# LOC100191657 – Isocitrate dehydrogenase in Zea mays [A0A1D6E6B3]

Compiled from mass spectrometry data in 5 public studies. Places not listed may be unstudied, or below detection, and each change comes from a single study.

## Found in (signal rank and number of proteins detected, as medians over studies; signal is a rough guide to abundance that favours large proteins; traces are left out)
root | no. 1100 of 5200 (1 study)
leaf | no. 600 of 1500 (2 studies, 410 to 800)
root (Zea mays with Herbaspirillum seropedicae) | no. 610 of 1000 (1 study)

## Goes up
PEG osmotic stress vs control in sensitive line [leaves of popcorn maize seedlings of the osmotic-sensitive inbred line 1877-3]: 1.6-fold (n=3)